## PLC2, Phosphoinositide phospholipase C 2 in Arabidopsis thaliana

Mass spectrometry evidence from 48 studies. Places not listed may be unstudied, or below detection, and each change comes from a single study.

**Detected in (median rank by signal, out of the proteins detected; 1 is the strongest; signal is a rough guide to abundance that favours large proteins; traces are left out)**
root	rank 1100 of 5700 (6 studies, 190 to 2200)
shoot	rank 960 of 4400 (5 studies, 660 to 1600)
seedling	rank 1200 of 4300 (11 studies, middle half 870 to 1600)
leaf epidermis	rank 1300 of 3700 (1 study)
leaf epidermis (Arabidopsis thaliana with Fusarium graminearum)	rank 1300 of 3600 (1 study)
cultured cells	rank 1500 of 5100 (2 studies, 1200 to 1800)
dry seed	rank 1200 of 2800 (1 study)
leaf	rank 1300 of 2900 (8 studies, middle half 800 to 1500)
seed	rank 2100 of 7800 (1 study)
rosette	rank 1500 of 3800 (3 studies, 530 to 2000)
whole plant	rank 2200 of 4600 (5 studies, 580 to 3800)

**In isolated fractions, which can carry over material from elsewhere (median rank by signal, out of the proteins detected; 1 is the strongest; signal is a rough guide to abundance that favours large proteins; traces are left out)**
root, plasma membrane	rank 390 of 4800 (1 study)
leaf, membranes	rank 420 of 2600 (1 study)
inflorescence, nuclei-enriched extract	rank 900 of 3200 (1 study)
seed, polysomes	rank 1300 of 5300 (1 study)
seed, monosomes	rank 1700 of 5900 (1 study)

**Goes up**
pNHP1 line vs wild type [leaves of 28-day-old Arabidopsis thaliana plants]: 2x (n=3)
pNHP2 line vs wild type [leaves of 28-day-old Arabidopsis thaliana plants]: 2.1x (n=3)
nitrogen starvation vs control with nitrogen [Arabidopsis thaliana Col-0 plants]: 1.6x (n=4)

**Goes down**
phosphate vs phosphate-starved [Arabidopsis thaliana suspension cell cultures]: 4.9x (n=4)
phosphite vs phosphate-starved [Arabidopsis thaliana suspension cell cultures]: 2.4x (n=4)
phosphate vs phosphite [Arabidopsis thaliana suspension cell cultures]: 2.1x (n=4)
amiNAA10 knockdown vs wild type [leaves of Arabidopsis thaliana]: 1.6x (n=3)
48 h phosphate resupply vs continued phosphate starvation [shoots of Arabidopsis thaliana seedlings]: 2.4x (n=4)
proUBQ10::sfGFP-MfnG (OMY-producing) vs wild type [shoots of 14-day-old Arabidopsis thaliana seedlings grown on MS Gelzan plates]: 1.7x (n=3)

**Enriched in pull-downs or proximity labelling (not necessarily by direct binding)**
YFP-PAD4 pull-down vs YFP alone [GFP-trap pull-downs from rosette leaves of Arabidopsis thaliana 6 h after Pf0-1 avrRps4 infiltration]: 18x (n=4)
SAG101-YFP pull-down vs YFP alone [GFP-trap pull-downs from rosette leaves of Arabidopsis thaliana 6 h after Pf0-1 avrRps4 infiltration]: 5.9x (n=4)
FER-GFP pull-down vs Lti6b-GFP pull-down, both Silwet mock treated [anti-GFP pull-downs from rosettes of 5-week-old Arabidopsis thaliana Col-0 plants]: 2x (n=4)
CASP1-TurboID vs cytosolic TurboID [streptavidin pull-downs from roots of Arabidopsis thaliana seedlings fed biotin]: 14x (n=3)
TurboID-YFP-LTI6b pull-down vs untagged rhm1-1 background [streptavidin pull-downs from biotin-treated rhm1-1 mutant seedlings expressing TurboID-YFP-LTI6b vs streptavidin pull-downs from biotin-treated rhm1-1 mutant seedlings without TurboID construct]: 2.5x (n=3)

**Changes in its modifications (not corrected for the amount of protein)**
K266 ubiquitination (K-ε-GG) (Q39033): dexamethasone (10 µM, 6 h, VND7 induction) vs mock, in VND7-VP16-GR line [10-day-old Arabidopsis thaliana seedlings]: 1.5x higher (n=4)